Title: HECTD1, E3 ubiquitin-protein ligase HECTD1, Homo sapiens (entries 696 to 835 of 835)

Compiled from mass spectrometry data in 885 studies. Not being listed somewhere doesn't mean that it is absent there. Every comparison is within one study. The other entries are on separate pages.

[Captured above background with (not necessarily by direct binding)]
* PIH1D1 BioID vs EGFP BioID, starvation, in streptavidin pull-downs of BioID-labelled proteins from human Flp-In T-REx 293 cells: 5.1-fold (n=3)
* RPAP3 BioID vs EGFP BioID, starvation, in streptavidin pull-downs of BioID-labelled proteins from human Flp-In T-REx 293 cells: 3.6-fold (n=3)
* anti-Protrudin immunoprecipitation vs no-antibody control, in immunoprecipitates from DSP-crosslinked human HCT116 cells: 2.9-fold (n=3)
* FIH-V5 pull-down vs EGFP control, native lysis, in anti-V5 pull-downs from native lysates of human HEK293 cells transfected with EGFP or FIH-V5: quantified only in FIH-V5 bait (n=4)
* ubiquitin bait vs empty beads, in affinity enrichments from human HEK293 cell extracts: 4500-fold (n=3)
* pS65-ubiquitin bait vs empty beads, in affinity enrichments from human HEK293 cell extracts: 760-fold (n=3)
* non-hydrolyzable pS65-ubiquitin bait vs empty beads, in affinity enrichments from human HEK293 cell extracts: 1300-fold (n=3)
* wild-type HA-N-MYC pull-down vs control pull-down, in anti-HA pull-downs from human HEK293 cells: 2.1-fold (n=2)
* P44L HA-N-MYC pull-down vs control pull-down, in anti-HA pull-downs from human HEK293 cells: 2.9-fold (n=2)
* FLAG-POLR3B wild type pull-down vs empty FLAG vector, both with riluzole, in anti-FLAG pull-downs from human HEK293 cells transfected with FLAG-tagged constructs: quantified only in WT riluzole (n=3)
* FLAG-POLR3B R103H pull-down vs empty FLAG vector, both with riluzole, in anti-FLAG pull-downs from human HEK293 cells transfected with FLAG-tagged constructs: quantified only in R103H riluzole (n=3)
* FLAG-POLR3B wild type pull-down vs empty FLAG vector, 11 h, in anti-FLAG pull-downs from human HEK293 cells transfected with FLAG-tagged constructs: quantified only in WT 11 h (n=3)
* FLAG-POLR3B R103H pull-down vs empty FLAG vector, 11 h, in anti-FLAG pull-downs from human HEK293 cells transfected with FLAG-tagged constructs: quantified only in R103H 11 h (n=3)
* APEX-ABCC4 vs knockout cells without APEX construct, DMSO-treated, in streptavidin pull-downs of APEX-ABCC4 proximity labeling in ABCC4-knockout HEK293 cells: quantified only in ABCC4 DMSO (n=2)
* RIPK2-miniTurbo pull-down vs GFP-miniTurbo, both DMSO, in streptavidin pull-downs of miniTurbo proximity labelling in human Flp-In T-REx 293 cells: 2.2-fold (n=3)
* ubiquitin pull-down vs empty beads, in Strep-Tactin pull-downs from human HEK293T cell lysate: 2600-fold (n=3)
* Strep-tagged ubiquitin pull-down vs empty beads, in Strep-Tactin pull-downs from human HEK293T whole cell extract: 180-fold (n=3)
* APEX2-SEC12 vs APEX2 alone, in TECPR2 mutant cells, in human 293T cells expressing APEX2 alone or APEX2-tagged ER exit site components: quantified only in MUT SEC12 (n=4)
* APEX2-SEC13 vs APEX2 alone, in TECPR2 mutant cells, in human 293T cells expressing APEX2 alone or APEX2-tagged ER exit site components: quantified only in MUT SEC13 (n=4)
* APEX2-SEC16A vs APEX2 alone, in TECPR2 mutant cells, in human 293T cells expressing APEX2 alone or APEX2-tagged ER exit site components: quantified only in MUT SEC16A (n=4)
* APEX2-SEC23B vs APEX2 alone, in TECPR2 mutant cells, in human 293T cells expressing APEX2 alone or APEX2-tagged ER exit site components: quantified only in MUT SEC23B (n=4); this study has 2 more such comparisons
* ARL6IP1-FAM134B heterodimer (V1-ARL6IP1/V2-FAM134B) pull-down vs Venus control, in GFP-Trap pull-downs from human HEK293T cells transiently expressing split-Venus constructs: 2-fold (n=3)
* FAM134C homodimer pull-down vs Venus fragments alone, in anti-GFP pull-downs from human HEK293T cells transiently expressing split-Venus fragments: quantified only in FAM134C homodimer (n=3)
* Af1521 beads vs empty beads, with wild-type PARP14 expressed, in Af1521 macrodomain pull-downs from human HEK293T cells expressing YFP-PARP14 vs empty control-bead pull-downs from human HEK293T cells expressing YFP-PARP14: quantified only in WT Af1521 (n=5, technical repeats)
* NS4B-APEX2 induced with doxycycline vs mock, in neutravidin pull-downs of biotinylated proteins from human Flp-In T-REx HEK293T cells with inducible NS4B-APEX2: 2.2-fold (n=3)
* split TurboID tau repeat domain proximity labeling vs mock transfection, in streptavidin pull-downs of biotinylated proteins from human HEK293T cells: quantified only in split TurboID TauRD (n=6)
* BBS4-GFP pull-down vs GFP alone, in anti-GFP pull-downs from human HEK293T cells transfected with GFP constructs: quantified only in BBS4 bait (n=4)
* HBc-HA pull-down vs empty vector control pull-down, in anti-HA pull-downs from human HepG2-NTCP cells transfected with empty vector or HA-tagged hepatitis B virus core protein: quantified only in HBc-HA (n=3)
* EV RNA-tagged pull-down vs control, 5 h co-incubation, in RNA-binding protein pull-downs from human Jurkat T cells co-incubated with EVs from RBE cells: 9.9-fold (n=3)
* Flag-UBL3 pull-down vs Flag-UBL3 C113/114A mutant pull-down, in anti-FLAG pull-downs from human MDA-MB-231 cells: quantified only in Flag-UBL3 (n=3)
* STAT1-TurboID vs TurboID-GFP, both with IFN-α2 for 20 min, in streptavidin pull-downs of biotinylated proteins from human MRC-5/hTERT lung fibroblasts expressing TurboID fusions: quantified only in STAT1 20 min (n=3)
* TYK2-TurboID vs TurboID-GFP-NES, no IFN-α2, in streptavidin pull-downs of biotinylated proteins from human MRC-5/hTERT lung fibroblasts expressing TurboID fusions: quantified only in TYK2 0 min (n=3)
* TYK2-TurboID vs TurboID-GFP-NES, both with IFN-α2 for 120 min, in streptavidin pull-downs of biotinylated proteins from human MRC-5/hTERT lung fibroblasts expressing TurboID fusions: quantified only in TYK2 120 min (n=3)
* anti-USP15 IP vs IgG IP, both after mitomycin C, in immunoprecipitates from human MV4-11 acute myeloid leukemia cells: quantified only in USP15 IP, MMC (n=3)
* Ac4GalNAz-labelled pull-down vs vehicle (DMSO) pull-down, in streptavidin pull-downs of newly synthesized extracellular matrix proteins from human NCI-H358 lung carcinoma cells grown in decellularized rat lung scaffolds: quantified only in scaffold Ac4GalNAz (n=3)
* Ac4GalNAz-labelled pull-down vs vehicle (DMSO) pull-down, in streptavidin pull-downs of newly synthesized extracellular matrix proteins from human NCI-H358 lung carcinoma cell tumoroids: quantified only in tumoroid Ac4GalNAz (n=4)
* ubiquitin bait vs empty beads, in affinity enrichments from human SH-SY5Y cell extracts: quantified only in Ub (n=3)
* pS65-ubiquitin bait vs empty beads, in affinity enrichments from human SH-SY5Y cell extracts: quantified only in pUb (n=3)
* non-hydrolyzable pS65-ubiquitin bait vs empty beads, in affinity enrichments from human SH-SY5Y cell extracts: quantified only in nh-pUb (n=3)
* APEX2-CCNF biotinylation with biotin-phenol vs without biotin-phenol, in streptavidin pull-downs from human SH-SY5Y cells stably expressing myc-APEX2-CCNF: quantified only in with biotin-phenol (n=3)

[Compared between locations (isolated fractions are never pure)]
* nucleus vs cytosol, resting cells, in Homo sapiens CD4+ T cells: 3.7-fold lower (n=3)
* membrane/organelle fraction vs cytosol, resting cells, in Homo sapiens CD4+ T cells: 3.2-fold lower (n=3)
* cultured fibroblasts vs cultured keratinocytes, in Homo sapiens: 3.9-fold higher (n=5)
* nuclear fraction vs cytoplasmic fraction, in Homo sapiens HEK293F cells: 4.1-fold lower (n=4)
* microsomes vs cell lysate, in human HEK293T cells expressing cleavable epitope-tagged REEP5: 1.4-fold lower (n=3)
* hepatic stellate cells vs hepatocytes, in Homo sapiens: 2.7-fold higher (n=3)
* HT-29 cells vs iPSCs, in Homo sapiens: 1.6-fold lower (n=3)
* hiPS cells vs HEK293 cells, both carrying inducible KRAB-dCas9, in Homo sapiens: 3.1-fold lower (n=3)
* neurites vs somata, wild-type ZNF804A, in Homo sapiens iPSC-derived cortical neurons: 1.8-fold higher (n=5)
* 100,000 g pellet vs 10,000 g pellet, in extracellular vesicles from conditioned medium of human Jurkat cells: 2-fold lower (n=3)
* KURAMOCHI vs NIHOVCAR3 cells, in Homo sapiens: 1.7-fold higher (n=6)
* KURAMOCHI vs CAOV3 cells, in Homo sapiens: 1.6-fold higher (n=6)
* liver sinusoidal endothelial cells vs hepatocytes, in Homo sapiens: 2.7-fold higher (n=3)
* nucleus vs cytosol, in human neural stem cells: 1.5-fold lower (n=4)
* PC3 vs 22RV1 cells, both vehicle controls in full medium, in Homo sapiens: 1.9-fold higher (n=2)
* RKO cells vs iPSCs, in Homo sapiens: 1.3-fold higher (n=3)

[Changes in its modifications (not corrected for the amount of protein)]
* S1345 phosphorylation (Q9ULT8): 30 min anti-IgM stimulation vs unstimulated, both with DMSO solvent, in human BL-2 Burkitt lymphoma cells: 2.1-fold higher (n=2)
* S1345 phosphorylation (Q9ULT8): 10% serum (10 min) vs untreated, in human BT-474 cells: 6.2-fold higher (n=4)
* S1345 phosphorylation (Q9ULT8): 10% serum (10 min) vs untreated, in human cardiac myocytes (HCM) in culture: 9.3-fold higher (n=4)
* S1345 phosphorylation (Q9ULT8): 10% serum (10 min) vs untreated, in human DLD-1 cells: 8.4-fold higher (n=4)
* S1345 phosphorylation (Q9ULT8): 10% serum (10 min) vs untreated, in human HaCaT cells: 5.2-fold higher (n=4)
* S1345 phosphorylation (Q9ULT8): Salmonella infection (30 min) vs uninfected, in human HCT116 cells: 1.7-fold lower (n=3)
* S1345 phosphorylation (Q9ULT8): Salmonella infection (2 h) vs uninfected, in human HCT116 cells: 2.6-fold lower (n=3)
* S1345 phosphorylation (Q9ULT8): 10% serum (10 min) vs untreated, in human HepG2 cells: 4.2-fold higher (n=4)
* S1345 phosphorylation (Q9ULT8): 10% serum (10 min) vs untreated, in human ML-1 cells: 12-fold higher (n=4)
* S1380 phosphorylation (Q9ULT8): 30 min anti-IgM stimulation vs unstimulated, both with DMSO solvent, in human BL-2 Burkitt lymphoma cells: 4.3-fold higher (n=2)
* S1380 phosphorylation (Q9ULT8): DYRK1A(WT)-SFB overexpression vs parental, in human RPE-1 retinal pigment epithelial cells: 2.1-fold lower (n=4)
* S1380 phosphorylation (Q9ULT8): kinase-dead DYRK1A(K188R)-SFB vs wild-type DYRK1A-SFB overexpression, in human RPE-1 retinal pigment epithelial cells: 3.2-fold higher (n=4)
* S1384 phosphorylation (Q9ULT8): 30 min anti-IgM stimulation vs unstimulated, both with DMSO solvent, in human BL-2 Burkitt lymphoma cells: 2.5-fold higher (n=2)
* S1384 phosphorylation (Q9ULT8): 10% serum (10 min) vs untreated, in human DLD-1 cells: 5.4-fold higher (n=4)
* S1384 phosphorylation (Q9ULT8): 10% serum (10 min) vs untreated, in human HaCaT cells: 190-fold higher (n=4)
* S1384 phosphorylation (Q9ULT8): 10% serum (10 min) vs untreated, in human HepG2 cells: 280-fold higher (n=4)
* S1384 phosphorylation (Q9ULT8): 10% serum (10 min) vs untreated, in human ML-1 cells: 2-fold higher (n=4)
* S1384 phosphorylation (Q9ULT8): trametinib (1 µM, 2 h) vs DMSO, in human WM239a melanoma cells stably expressing BRAF V600E: 8.3-fold lower (n=4)
* S1387 phosphorylation (Q9ULT8): 30 min anti-IgM stimulation vs unstimulated, both with DMSO solvent, in human BL-2 Burkitt lymphoma cells: 2-fold higher (n=2)
* S1487 phosphorylation (Q9ULT8): 10% serum (10 min) vs untreated, in human cardiac myocytes (HCM) in culture: 48-fold lower (n=4)
* S1487 phosphorylation (Q9ULT8): 10% serum (10 min) vs untreated, in human MIA PaCa-2 cells: 66-fold lower (n=4)
* S1487 phosphorylation (Q9ULT8): SCF (8 min) vs untreated, in human skin-derived mast cells cultured from skin: 4.1-fold lower (n=3)
* S1487 phosphorylation (Q9ULT8): SCF (30 min) vs untreated, in human skin-derived mast cells cultured from skin: 4-fold lower (n=3)
* S1487 phosphorylation (Q9ULT8): SCF (8 min) vs untreated, in human skin-derived mast cells cultured from foreskin tissue: 4.1-fold lower (n=3)
* S1487 phosphorylation (Q9ULT8): SCF (30 min) vs untreated, in human skin-derived mast cells cultured from foreskin tissue: 4-fold lower (n=3)
* S1511 phosphorylation (Q9ULT8): 10% serum (10 min) vs untreated, in human cardiac myocytes (HCM) in culture: 2.5-fold higher (n=4)
* S1517 phosphorylation (Q9ULT8): 10% serum (10 min) vs untreated, in human ML-1 cells: 4.1-fold higher (n=4)
* S1517 phosphorylation (Q9ULT8): 10 µM L41 (72 h) vs untreated, in human U251 glioblastoma cells: 2.3-fold higher (n=4)
* S1533 phosphorylation (Q9ULT8): SARS-CoV-2 infection (24 h) vs mock, in human A549-ACE2 cells: 2.1-fold higher (n=3)
* S1533 phosphorylation (Q9ULT8): 10% serum (10 min) vs untreated, in human cardiac myocytes (HCM) in culture: 3.4-fold lower (n=4)
* S1533 phosphorylation (Q9ULT8): 10% serum (10 min) vs untreated, in human DLD-1 cells: 2-fold lower (n=4)
* S1533 phosphorylation (Q9ULT8): 10% serum (10 min) vs untreated, in human HaCaT cells: 1.9-fold lower (n=4)
* S1533 phosphorylation (Q9ULT8): 10% serum (10 min) vs untreated, in human ML-1 cells: 2.5-fold lower (n=4)
* S1533 phosphorylation (Q9ULT8): 10 µM L41 (72 h) vs untreated, in human U251 glioblastoma cells: 2-fold higher (n=4)
* S1543 phosphorylation (Q9ULT8): DYRK1B-SFB overexpression (doxycycline, 36 h) vs DYRK1B control line, in human RPE1 epithelial cells: 1.3-fold lower (n=2)
* S1544 phosphorylation (Q9ULT8): 30 min anti-IgM stimulation vs unstimulated, both with DMSO solvent, in human BL-2 Burkitt lymphoma cells: 2.2-fold higher (n=2)
* S1544 phosphorylation (Q9ULT8): 10% serum (10 min) vs untreated, in human cardiac myocytes (HCM) in culture: 2.3-fold lower (n=4)
* S1544 phosphorylation (Q9ULT8): 10% serum (10 min) vs untreated, in human DLD-1 cells: 2.2-fold lower (n=4)
* S1544 phosphorylation (Q9ULT8): Salmonella infection (30 min) vs uninfected, in human HCT116 cells: 2.4-fold higher (n=3)
* S1544 phosphorylation (Q9ULT8): Salmonella infection (2 h) vs uninfected, in human HCT116 cells: 1.6-fold higher (n=3)
* S1544 phosphorylation (Q9ULT8): USP7 inhibitor (4 h) vs untreated, in human retinal pigment epithelial cells: 1.5-fold higher (n=2)
* S1544 phosphorylation (Q9ULT8): okadaic acid vs untreated, in human retinal pigment epithelial cells: 10-fold higher (n=3)
* S1567 phosphorylation (Q9ULT8): 30 min anti-IgM stimulation vs unstimulated, both with DMSO solvent, in human BL-2 Burkitt lymphoma cells: 2.6-fold lower (n=2)
* S1567 phosphorylation (Q9ULT8): 10% serum (10 min) vs untreated, in human cardiac myocytes (HCM) in culture: 4.5-fold lower (n=4)
* S1567 phosphorylation (Q9ULT8): 10% serum (10 min) vs untreated, in human DLD-1 cells: 1.8-fold lower (n=4)
* S1567 phosphorylation (Q9ULT8): 10% serum (10 min) vs untreated, in human HaCaT cells: 2.1-fold lower (n=4)
* S1567 phosphorylation (Q9ULT8): 10% serum (10 min) vs untreated, in human ML-1 cells: 1.6-fold lower (n=4)
* S1567 phosphorylation (Q9ULT8): USP7 inhibitor (4 h) vs untreated, in human retinal pigment epithelial cells: 1.5-fold higher (n=2)
* S1567 phosphorylation (Q9ULT8): okadaic acid vs untreated, in human retinal pigment epithelial cells: 3.8-fold higher (n=3)
* S1567 phosphorylation (Q9ULT8): 10 µM ALGERNON (72 h) vs untreated, in human U251 glioblastoma cells: 1.7-fold lower (n=4)
* S1569 phosphorylation (Q9ULT8): 4 days vs 0 min of differentiation, in human pluripotent stem cells differentiating into cerebral organoids: 2.1-fold lower (n=4)
* S1569 phosphorylation (Q9ULT8): 8 days vs 0 min of differentiation, in human pluripotent stem cells differentiating into cerebral organoids: 1.7-fold lower (n=4)
* S1571 phosphorylation (Q9ULT8): 30 min anti-IgM stimulation vs unstimulated, both with DMSO solvent, in human BL-2 Burkitt lymphoma cells: 1.9-fold lower (n=2)
* S1571 phosphorylation (Q9ULT8): MRTX1257 (24 h) vs DMSO, in human NCI-H358 lung cancer cells: 1.4-fold higher (n=4)
* S1571 phosphorylation (Q9ULT8): MRTX1257 (24 h) vs DMSO, in human MIA PaCa-2 pancreatic cancer cells: 1.7-fold higher (n=4)
* S1571 phosphorylation (Q9ULT8): USP7 inhibitor (2 h) vs untreated, in human retinal pigment epithelial cells: 1.7-fold higher (n=3)
* S1571 phosphorylation (Q9ULT8): USP7 inhibitor (4 h) vs untreated, in human retinal pigment epithelial cells: 2.2-fold higher (n=2)
* S1571 phosphorylation (Q9ULT8): okadaic acid vs untreated, in human retinal pigment epithelial cells: 4.8-fold higher (n=3)
* S1571 phosphorylation (Q9ULT8): DYRK1A(WT)-SFB overexpression vs parental, in human RPE-1 retinal pigment epithelial cells: 1.5-fold lower (n=4)
* S1571 phosphorylation (Q9ULT8): SCF (8 min) vs untreated, in human skin-derived mast cells cultured from skin: 2.7-fold lower (n=3)
* S1571 phosphorylation (Q9ULT8): SCF (8 min) vs untreated, in human skin-derived mast cells cultured from foreskin tissue: 2.7-fold lower (n=3)
* S1571 phosphorylation (Q9ULT8): 1 day vs 0 min of differentiation, in human pluripotent stem cells differentiating into cerebral organoids: 1.6-fold lower (n=4)
* S1571 phosphorylation (Q9ULT8): 4 days vs 0 min of differentiation, in human pluripotent stem cells differentiating into cerebral organoids: 1.8-fold lower (n=4)
* S1571 phosphorylation (Q9ULT8): 8 days vs 0 min of differentiation, in human pluripotent stem cells differentiating into cerebral organoids: 1.5-fold lower (n=4)
* S1571 phosphorylation (Q9ULT8): LB-100 (4 µM, 12 h) vs untreated, in human SW-480 colorectal adenocarcinoma cells: 2-fold lower (n=4)
* S1571 phosphorylation (Q9ULT8): 10 µM L41 (72 h) vs untreated, in human U251 glioblastoma cells: 1.9-fold higher (n=4)
* S1772 phosphorylation (Q9ULT8): long-term estrogen-deprived (LTED) vs parental, both serum-starved and unstimulated, in human MCF7 breast cancer cells: 12-fold higher (n=3)
* S1772 phosphorylation (Q9ULT8): long-term estrogen-deprived (LTED) cells in their own estrogen-free medium vs parental cells in normal medium, in human MCF7 breast cancer cells: 5.6-fold higher (n=3)
* S1772 phosphorylation (Q9ULT8): USP7 inhibitor (4 h) vs untreated, in human retinal pigment epithelial cells: 1.6-fold higher (n=2)
* S1772 phosphorylation (Q9ULT8): DYRK1B-SFB overexpression (doxycycline, 36 h) vs DYRK1B control line, in human RPE1 epithelial cells: 1.8-fold higher (n=2)
* S1772 phosphorylation (Q9ULT8): 4 days vs 0 min of differentiation, in human pluripotent stem cells differentiating into cerebral organoids: 1.3-fold lower (n=4)
* S2315 phosphorylation (Q9ULT8): hypoxia and glucose deprivation vs normoxia and glucose-replete, in human 5637 bladder cancer cells: 2.4-fold lower (n=3)
* S2318 phosphorylation (Q9ULT8): hypoxia and glucose deprivation vs normoxia and glucose-replete, in human 5637 bladder cancer cells: 2.4-fold lower (n=3)
* S357 phosphorylation (Q9ULT8): HBSS starvation (1 h) vs fed DMEM, in human A549 cells: 2.4-fold higher (n=6)
* S357 phosphorylation (Q9ULT8): 30 min anti-IgM stimulation vs unstimulated, both with DMSO solvent, in human BL-2 Burkitt lymphoma cells: 1.7-fold higher (n=2)
* S357 phosphorylation (Q9ULT8): MRTX1257 (24 h) vs DMSO, in human NCI-H358 lung cancer cells: 1.9-fold lower (n=4)
* S357 phosphorylation (Q9ULT8): okadaic acid vs untreated, in human retinal pigment epithelial cells: 1.3-fold lower (n=3)
* S357 phosphorylation (Q9ULT8): LB-100 (4 µM, 12 h) vs untreated, in human SW-480 colorectal adenocarcinoma cells: 4.9-fold higher (n=4)
* S357 phosphorylation (Q9ULT8): MRTX1257 (72 h) vs DMSO, in human SW837 colorectal cancer cells: 1.7-fold lower (n=4)
* S358 phosphorylation (Q9ULT8): MRTX1257 (24 h) vs DMSO, in human SW837 colorectal cancer cells: 1.4-fold lower (n=4)
* S632 phosphorylation (Q9ULT8): cisplatin for 24 h vs untreated, V5 control cells, in human OVCAR5 ovarian cancer cells: 2.3-fold higher (n=4)
* S632 phosphorylation (Q9ULT8): 2 µM rosiglitazone vs solvent control, in differentiated human SGBS adipocytes at day 12: 1.7-fold higher (n=4)
* T1760 phosphorylation (Q9ULT8): MRTX1257 (24 h) vs DMSO, in human NCI-H358 lung cancer cells: 1.4-fold lower (n=4)
* T1760 phosphorylation (Q9ULT8): 10% serum (10 min) vs untreated, in human HaCaT cells: 3.1-fold higher (n=4)